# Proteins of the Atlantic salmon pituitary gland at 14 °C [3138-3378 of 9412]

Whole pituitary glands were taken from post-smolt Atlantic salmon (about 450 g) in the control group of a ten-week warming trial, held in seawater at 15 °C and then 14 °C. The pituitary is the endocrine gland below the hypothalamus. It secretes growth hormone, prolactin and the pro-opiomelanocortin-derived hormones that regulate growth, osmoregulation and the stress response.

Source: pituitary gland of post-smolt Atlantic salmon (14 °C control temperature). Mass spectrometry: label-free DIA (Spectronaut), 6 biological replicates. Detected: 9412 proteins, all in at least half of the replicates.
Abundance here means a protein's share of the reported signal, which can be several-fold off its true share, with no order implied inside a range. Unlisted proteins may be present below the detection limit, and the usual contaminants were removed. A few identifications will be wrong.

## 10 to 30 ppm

| gene | accession | name |
| --- | --- | --- |
| actb | O42161 | Actin, cytoplasmic 1 |
| alg11 | A0A1S3MQC1 | GDP-Man:Man(3)GlcNAc(2)-PP-Dol alpha-1,2-mannosyltransferase |
| ano10 | A0A1S3MLK0 | Anoctamin |
| AR2BP | B5XGI3 | ADP-ribosylation factor-like protein 2-binding protein |
| atad3 | A0A1S3LBQ3 | ATPase family AAA domain-containing protein 3 isoform X1 |
| BOLA2 | B9EL42 | BolA-like protein 2 |
| BPI | B5X1K1 | Bactericidal permeability-increasing protein |
| c8a | A0A1S3LZ65 | Complement component C8 alpha chain |
| casc4 | A0A1S3PSN9 | Protein CASC4 isoform X1 |
| chordc1 | A0A1S3QGB6 | Cysteine and histidine-rich domain-containing protein 1 isoform X1 |
| cisd2a | B9EPI1 | CDGSH iron-sulfur domain-containing protein 2A |
| clasp2 | A0A1S3Q0U0 | CLIP-associating protein 2 isoform X1 |
| CSN3 | B5X4W9 | COP9 signalosome complex subunit 3 |
| cssa06h16orf58 | A0A1S3S377 | RUS1 family protein C16orf58 homolog isoform X1 |
| dc1i2 | A0A1S3NVL8 | Cytoplasmic dynein 1 intermediate chain 2 isoform X1 |
| DTD1 | B5X698 | D-aminoacyl-tRNA deacylase |
| DUS23 | B5XEV4 | Dual specificity protein phosphatase 23 |
| EHD3 | B5X2P2 | EH domain-containing protein 3 |
| ETHE1 | B5XC88 | ETHE1 protein, mitochondrial |
| EXOS6 | B5XC68 | Exosome complex exonuclease MTR3 |
| GEMI2 | B5XGF4 | Gem-associated protein 2 |
| GSTT1 | B5X6K0 | glutathione transferase |
| gucy1a2 | A0A1S3T248 | guanylate cyclase |
| I2BP1 | C0H9L4 | Interferon regulatory factor 2-binding protein 1 |
| ICAL | C0HA95 | Calpastatin |
| ima5 | A0A1S3NEH1 | Importin subunit alpha |
| ints9 | A0A1S3MB88 | Integrator complex subunit 9 |
| katnal1 | A0A1S3L2Q2 | Katanin p60 ATPase-containing subunit A1 |
| KGUA | B5X4R6 | guanylate kinase |
| klhdc4 | A0A1S3KMI9 | Kelch domain-containing protein 4 |
| LAMP2 | B5X0Y5 | Lysosomal membrane glycoprotein 2 precursor |
| lcp1 | A0A1S3PNW8 | Plastin-2 |
| lman2l | A0A1S3L110 | VIP36-like protein isoform X1 |
| LNPB | B5X0Z5 | Endoplasmic reticulum junction formation protein lunapark |
| LOC100136432 | Q801J8 | Prion protein |
| LOC100380722 | A0A1S3P982 | Exocyst complex component 2 |
| LOC106560665 | A0A1S3KLM7 | HECT-type E3 ubiquitin transferase |
| LOC106560694 | A0A1S3KL11 | Junctional adhesion molecule A |
| LOC106561289 | A0A1S3KPB1 | Alpha-adducin-like isoform X1 |
| LOC106561783 | A0A1S3KSC5 | ATP-dependent Clp protease ATP-binding subunit clpX-like, mitochondrial isoform X1 |
| LOC106562120 | A0A1S3KUB2 | Cytochrome c oxidase subunit 5A, mitochondrial |
| LOC106562638 | A0A1S3KWM7 | ATP-dependent Clp protease ATP-binding subunit clpX-like, mitochondrial |
| LOC106562689 | A0A1S3KWX9 | LRP chaperone MESD |
| LOC106562714 | A0A1S3KWY5 | Tricarboxylate transport protein, mitochondrial-like |
| LOC106562977 | A0A1S3KY44 | Heterogeneous nuclear ribonucleoprotein R |
| LOC106563043 | A0A1S3KYS5 | Secretory carrier-associated membrane protein |
| LOC106563605 | A0A1S3L2L4 | Matrin-3-like |
| LOC106564807 | A0A1S3L898 | Inactive tyrosine-protein kinase 7-like |
| LOC106564921 | A0A1S3L7W8 | Regulatory-associated protein of mTOR-like isoform X1 |
| LOC106564944 | A0A1S3L904 | Secernin-2-like isoform X1 |
| LOC106565466 | A0A1S3LB17 | Low-density lipoprotein receptor-related protein 1-like isoform X1 |
| LOC106565849 | A0A1S3LEI9 | Calcium-dependent secretion activator 1 isoform X6 |
| LOC106566064 | A0A1S3LEH0 | Guanine nucleotide-binding protein G(I) subunit alpha-2 isoform X1 |
| LOC106566219 | A0A1S3LFG7 | Complement C1q-like protein 2 |
| LOC106566295 | A0A1S3LFE2 | Breakpoint cluster region protein-like isoform X1 |
| LOC106566436 | A0A1S3LG93 | Crk-like protein |
| LOC106566440 | A0A1S3LG74 | peptidylprolyl isomerase |
| LOC106566983 | A0A1S3LJN7 | mitogen-activated protein kinase |
| LOC106567148 | A0A1S3LL07 | Basement membrane-specific heparan sulfate proteoglycan core protein-like isoform X1 |
| LOC106567181 | A0A1S3LLD5 | Diacylglycerol kinase |
| LOC106567775 | A0A1S3LQW2 | Immunoglobulin-binding protein 1-like isoform X1 |
| LOC106568336 | A0A1S3LSV6 | Soluble lamin-associated protein of 75 kDa-like isoform X1 |
| LOC106568452 | A0A1S3LTF4 | Trimeric intracellular cation channel type B-like isoform X1 |
| LOC106568933 | A0A1S3LW87 | choline-phosphate cytidylyltransferase |
| LOC106569067 | A0A1S3LWZ1 | Laminin subunit gamma-1-like |
| LOC106570010 | A0A1S3M2S0 | Adaptin ear-binding coat-associated protein 1-like |
| LOC106570440 | A0A1S3M4Z2 | Engulfment and cell motility protein 1-like isoform X1 |
| LOC106570844 | A0A1S3M6J1 | Aminopeptidase |
| LOC106571050 | A0A1S3M7W7 | YLP motif-containing protein 1-like |
| LOC106571112 | A0A1S3M7W0 | non-specific serine/threonine protein kinase |
| LOC106571178 | A0A1S3M854 | Apolipoprotein B-100-like |
| LOC106571204 | A0A1S3M918 | Serine/threonine protein phosphatase 2A regulatory subunit |
| LOC106571394 | A0A1S3MAB2 | Plasminogen |
| LOC106571580 | A0A1S3MB69 | ADP-ribosylation factor 6 |
| LOC106571596 | A0A1S3MAX3 | Saccharopine dehydrogenase-like oxidoreductase |
| LOC106571964 | A0A1S3MDN7 | Charged multivesicular body protein 4c-like |
| LOC106572102 | A0A1S3MEQ6 | Laminin subunit beta-2-like isoform X1 |
| LOC106572778 | A0A1S3MHQ8 | Polypyrimidine tract-binding protein 3-like |
| LOC106572839 | A0A1S3MI06 | Pyridoxal phosphate homeostasis protein |
| LOC106572868 | A0A1S3MII9 | Adenosylhomocysteinase |
| LOC106573304 | A0A1S3MKK0 | Complement C1q tumor necrosis factor-related protein 4-like |
| LOC106573753 | A0A1S3MP04 | Purine nucleoside phosphorylase |
| LOC106574022 | A0A1S3MP98 | Alpha-N-acetylgalactosaminide alpha-2,6-sialyltransferase 5-like |
| LOC106574216 | A0A1S3MQK1 | Lipoma-preferred partner homolog |
| LOC106574251 | A0A1S3MQV0 | Cytochrome P450 20A1-like |
| LOC106574862 | A0A1S3MTM3 | Synapse-associated protein 1-like isoform X2 |
| LOC106575997 | A0A1S3MYN0 | Cysteine-rich with EGF-like domain protein 2 isoform X1 |
| LOC106576077 | A0A1S3MZB9 | Single-stranded DNA-binding protein, mitochondrial-like isoform X1 |
| LOC106576589 | C0HD86 | tRNA N6-adenosine threonylcarbamoyltransferase |
| LOC106576984 | A0A1S3N3P2 | Isoaspartyl peptidase/L-asparaginase |
| LOC106577229 | A0A1S3N5N5 | Catechol O-methyltransferase domain-containing protein 1-like |
| LOC106577506 | A0A1S3N6Y0 | Apolipoprotein Eb-like |
| LOC106577530 | A0A1S3N7S2 | RNA-binding protein 4.1-like isoform X1 |
| LOC106577647 | A0A1S3N7H1 | DnaJ homolog subfamily C member 3-like |
| LOC106577720 | A0A1S3N896 | Sulfotransferase |
| LOC106577857 | A0A1S3N8J5 | RNA-binding protein 4-like isoform X1 |
| LOC106578535 | A0A1S3NCF0 | ATP-dependent 6-phosphofructokinase |
| LOC106578680 | A0A1S3NDP5 | Protein FAM49B-like |
| LOC106578866 | A0A1S3NDP6 | Forkhead box protein K2-like |
| LOC106579176 | A0A1S3NFS1 | Liprin-alpha-3-like isoform X1 |
| LOC106579597 | A0A1S3NI82 | 5'-AMP-activated protein kinase subunit gamma-1-like isoform X1 |
| LOC106579743 | A0A1S3NIV7 | Double-stranded RNA-binding protein Staufen homolog 2-like |
| LOC106580350 | A0A1S3NMW7 | Selenoprotein M-like |
| LOC106580779 | A0A1S3NQZ6 | Tapasin-related protein-like |
| LOC106580781 | A0A1S3NQG2 | Polymerase delta-interacting protein 2-like isoform X1 |
| LOC106580826 | A0A1S3NRD5 | Complement C2 |
| LOC106581141 | A0A1S3NT59 | CD166 antigen homolog A-like isoform X1 |
| LOC106582178 | A0A1S3NYK3 | Islet cell autoantigen 1-like |
| LOC106582367 | A0A1S3NZT3 | DnaJ homolog subfamily B member 11-like |
| LOC106582498 | A0A1S3P0I0 | Nucleoporin NUP35 |
| LOC106582930 | A0A1S3P331 | Serine/arginine-rich splicing factor 10-like |
| LOC106582941 | A0A1S3P3D8 | Calcium-dependent secretion activator 1-like |
| LOC106582990 | A0A1S3P3C6 | Eukaryotic translation initiation factor 4 gamma 3-like isoform X1 |
| LOC106583158 | A0A1S3P4K1 | Extended synaptotagmin-1-like isoform X1 |
| LOC106583206 | A0A1S3P4V0 | Ras-related protein Rab-7a-like isoform X1 |
| LOC106583413 | A0A1S3P5Z1 | WD repeat-containing protein 1-like isoform X1 |
| LOC106583473 | A0A1S3P6C4 | Synaptophysin-like protein 1 |
| LOC106584530 | A0A1S3PCQ1 | AFG3-like protein 1 |
| LOC106584631 | A0A1S3PDA9 | Phosphatidylinositol 4-phosphate 3-kinase C2 domain-containing subunit alpha-like |
| LOC106584953 | A0A1S3PET2 | Spectrin beta chain |
| LOC106585281 | A0A1S3PGN9 | Zinc finger CCHC domain-containing protein 8 |
| LOC106585469 | A0A1S3PHP6 | Calcium-transporting ATPase |
| LOC106585699 | A0A1S3PJ46 | Alpha-1-antitrypsin-like |
| LOC106586456 | A0A1S3PNI2 | Titin-like isoform X1 |
| LOC106588671 | A0A1S3Q1P4 | DNA topoisomerase 2 |
| LOC106588686 | A0A1S3Q0J1 | PHD finger protein 14-like isoform X1 |
| LOC106589265 | A0A1S3Q505 | Gamma-tubulin complex component |
| LOC106589450 | A0A1S3Q4S2 | Protein mono-ADP-ribosyltransferase PARP9 isoform X1 |
| LOC106589490 | A0A1S3Q521 | Dual specificity mitogen-activated protein kinase kinase 4-like isoform X1 |
| LOC106589570 | A0A1S3Q5I0 | TOM1-like protein 2 isoform X1 |
| LOC106589992 | A0A1S3Q971 | Peptidyl-prolyl cis-trans isomerase |
| LOC106590126 | A0A1S3Q8D2 | GTPase IMAP family member 4-like |
| LOC106590342 | A0A1S3Q9V2 | Band 4.1-like protein 3 isoform X1 |
| LOC106590633 | A0A1S3QB74 | Alpha-mannosidase |
| LOC106590835 | A0A1S3QBW7 | GTP-binding protein 1-like |
| LOC106592685 | A0A1S3QHJ3 | E3 ubiquitin-protein ligase TRAF6 |
| LOC106592741 | A0A1S3QHQ9 | Transmembrane 9 superfamily member |
| LOC106593976 | A0A1S3QLG5 | Leucine-rich repeat extensin-like protein 1 |
| LOC106594148 | A0A1S3QLP3 | non-specific serine/threonine protein kinase |
| LOC106594301 | A0A1S3QME6 | ADP-ribosylation factor GTPase-activating protein 2-like isoform X1 |
| LOC106595689 | A0A1S3QT07 | Protein BUD31 homolog |
| LOC106596360 | A0A1S3QT19 | Transcription factor BTF3 |
| LOC106596941 | A0A1S3QW45 | Huntingtin-like isoform X1 |
| LOC106598109 | A0A1S3R905 | Ferritin |
| LOC106598398 | A0A1S3QYD2 | Spectrin beta chain, non-erythrocytic 1-like |
| LOC106598722 | A0A1S3R028 | Protein phosphatase 1A isoform X1 |
| LOC106599582 | A0A1S3R2H8 | Carbonic anhydrase-related protein-like isoform X1 |
| LOC106601547 | A0A1S3RAC6 | Nucleobindin-1-like |
| LOC106601651 | A0A1S3RAT8 | Hydroxyacylglutathione hydrolase isoform X1 |
| LOC106602091 | A0A1S3RE36 | proteasome-associated protein ECM29 homolog |
| LOC106602109 | A0A1S3RCI0 | Huntingtin-like |
| LOC106602125 | A0A1S3RE68 | Proteasome-associated protein ECM29 homolog |
| LOC106602305 | A0A1S3SL31 | PC4 and SFRS1-interacting protein-like |
| LOC106602884 | A0A1S3RGA7 | Junctional adhesion molecule A |
| LOC106603323 | A0A1S3RJ80 | MICOS complex subunit |
| LOC106603382 | A0A1S3RJK1 | Neuroligin-3-like isoform X1 |
| LOC106603440 | A0A1S3RLC9 | Transducin beta-like protein 2 |
| LOC106603450 | A0A1S3RLF8 | Rab GTPase-binding effector protein 1-like isoform X1 |
| LOC106603456 | A0A1S3RK35 | Protein-serine/threonine kinase |
| LOC106603458 | A0A1S3RK47 | AP complex subunit beta |
| LOC106603641 | A0A1S3RL50 | Microtubule-associated protein RP/EB family member 3-like isoform X1 |
| LOC106604437 | A0A1S3RRR5 | Sodium/potassium-transporting ATPase subunit beta |
| LOC106604691 | A0A1S3RS40 | N-alpha-acetyltransferase 15, NatA auxiliary subunit-like isoform X1 |
| LOC106605281 | A0A1S3RWP7 | Ras/Rap GTPase-activating protein SynGAP-like isoform X1 |
| LOC106605985 | A0A1S3RZ48 | E3 ubiquitin-protein ligase TRIM39-like isoform X1 |
| LOC106606097 | A0A1S3S0N2 | RNA-binding protein cabeza-like |
| LOC106606875 | A0A1S3S383 | CD2 antigen cytoplasmic tail-binding protein 2-like |
| LOC106607199 | A0A1S3S4Y9 | Multifunctional fusion protein |
| LOC106607474 | A0A1S3S6G2 | Neurabin-2-like |
| LOC106607654 | A0A1S3S7I7 | Uridine diphosphate glucose pyrophosphatase-like |
| LOC106607723 | A0A1S3S819 | E3 UFM1-protein ligase 1 |
| LOC106607799 | A0A1S3S8G5 | Cation-independent mannose-6-phosphate receptor-like |
| LOC106608028 | A0A1S3S9X7 | Heme-binding protein 2-like |
| LOC106608218 | A0A1S3SB18 | RNA-binding protein 25-like |
| LOC106608236 | A0A1S3SB33 | SNW domain-containing protein 1 |
| LOC106608446 | A0A1S3SC02 | Protein canopy homolog 3-like |
| LOC106608640 | A0A1S3SCW5 | Rap1 GTPase-GDP dissociation stimulator 1-like isoform X1 |
| LOC106608644 | A0A1S3SCX8 | DENN domain-containing protein 4C-like isoform X1 |
| LOC106608764 | A0A1S3SDE5 | DnaJ homolog subfamily C member 3-like |
| LOC106608931 | A0A1S3SE85 | Arrestin red cell isoform 1-like |
| LOC106608997 | A0A1S3SEM9 | Probable low-specificity L-threonine aldolase 2 |
| LOC106609095 | A0A1S3SF68 | Laminin subunit beta-1-like |
| LOC106609419 | A0A1S3SH73 | Protein phosphatase 1 regulatory subunit |
| LOC106609435 | A0A1S3SHE6 | UPF0577 protein KIAA1324-like |
| LOC106609934 | A0A1S3SJD0 | Catenin alpha-2-like |
| LOC106611318 | A0A1S3SR86 | Syntaxin-binding protein 5-like isoform X1 |
| LOC106611568 | A0A1S3SSS0 | Protocadherin alpha-3-like |
| LOC106612091 | A0A1S3SVP0 | Tetratricopeptide repeat protein 9C-like |
| LOC106612374 | A0A1S3SX64 | Ras-related protein Rab-4 |
| LOC106612514 | A0A1S3SXX8 | Alpha-2-macroglobulin-like |
| LOC106612640 | A0A1S3SYU5 | Ribosomal protein S6 kinase |
| LOC106613149 | A0A1S3T1X9 | Heterogeneous nuclear ribonucleoprotein R-like isoform X1 |
| LOC106613902 | A0A1S3T6B3 | Calreticulin |
| mcm7 | A0A1S3RQL9 | DNA replication licensing factor MCM7 |
| MLP3B | B5X4U6 | Microtubule-associated proteins 1A/1B light chain 3B |
| MLRN | B5X1K8 | Myosin regulatory light chain 2, smooth muscle isoform |
| MOES | C0HB84 | Moesin |
| MPRD | B5X109 | Cation-dependent mannose-6-phosphate receptor |
| mrc1 | A0A1S3Q8E8 | Macrophage mannose receptor 1 isoform X1 |
| mtx1 | A0A1S3RVV5 | Metaxin |
| NARG1 | B5X2S1 | N-alpha-acetyltransferase 15, NatA auxiliary subunit |
| nat9 | B5DGE4 | N-acetyltransferase 9 |
| ncbp1 | C0H906 | Nuclear cap-binding protein subunit 1 |
| nfyc | A0A1S3M5E0 | Nuclear transcription factor Y subunit gamma isoform X1 |
| NKCC1a | A9NJG3 | Na/K/2Cl co-transporter |
| nrsn1 | A0A1S3QBQ6 | Neurensin-1 |
| NU107 | B5X120 | Nuclear pore complex protein |
| NUDC1 | B5X3U3 | NudC domain-containing protein 1 |
| nup205 | A0A1S3MJL5 | Nuclear pore complex protein Nup205 |
| PAPS2 | B5X3P0 | Bifunctional 3-phosphoadenosine 5-phosphosulfate synthetase 2 |
| phyhd1 | A0A1S3M3R7 | Phytanoyl-CoA dioxygenase domain-containing protein 1 |
| PIR | B5XGN8 | Pirin |
| PQBP1 | B9ELZ9 | Polyglutamine-binding protein 1 |
| PRPS2 | B5XFY7 | Ribose-phosphate pyrophosphokinase 2 |
| pus7 | A0A1S3KLS3 | Pseudouridylate synthase 7 homolog isoform X1 |
| QCR10 | B5XDW9 | Cytochrome b-c1 complex subunit 10 |
| QOR | B5X877 | Quinone oxidoreductase |
| RAB18 | B5X0U0 | Ras-related protein Rab-18 |
| rnls | A0A1S3NEU1 | Renalase isoform X1 |
| RPAB5 | B5XCJ5 | DNA-directed RNA polymerases I, II, and III subunit RPABC5 |
| sh2b1 | A0A1S3R609 | SH2B adapter protein 1 isoform X3 |
| sh3glb1 | A0A1S3NBJ8 | Endophilin-B1 |
| SMU1 | B5X332 | WD40 repeat-containing protein SMU1 |
| snx5 | A0A1S3Q8W5 | Sorting nexin |
| SODE | B5X798 | Superoxide dismutase |
| STA5B | C0HB67 | Signal transducer and activator of transcription |
| STML2 | B5X1X6 | Stomatin-like protein 2 |
| STX10 | B5X2P4 | Syntaxin-10 |
| sympk | A0A1S3L0I0 | Symplekin |
| tina1 | A0A1S3MV83 | Gamma-glutamylaminecyclotransferase |
| tjp1 | A0A1S3PDQ0 | Tight junction protein ZO-1 isoform X1 |
| tpm1 | A0A1S3KNT1 | Tropomyosin alpha-1 chain isoform X1 |
| TWF1 | B5X2M7 | Twinfilin-1 |
| TXN4A | B5X9Z2 | Thioredoxin-like protein |
| UBE2H | C0H938 | Ubiquitin-conjugating enzyme E2 H |
| ubr4 | A0A1S3MIE0 | E3 ubiquitin-protein ligase UBR4 |
| UEVLD | B5X3I4 | Ubiquitin-conjugating enzyme E2 variant 3 |
| ULA1 | B5X1A2 | NEDD8-activating enzyme E1 regulatory subunit |
| VRK1 | B5X850 | Serine/threonine-protein kinase VRK1 |
| wdr70 | A0A1S3L3V6 | WD repeat-containing protein 70 |
| zc3h18 | A0A1S3KN44 | Zinc finger CCCH domain-containing protein 18 |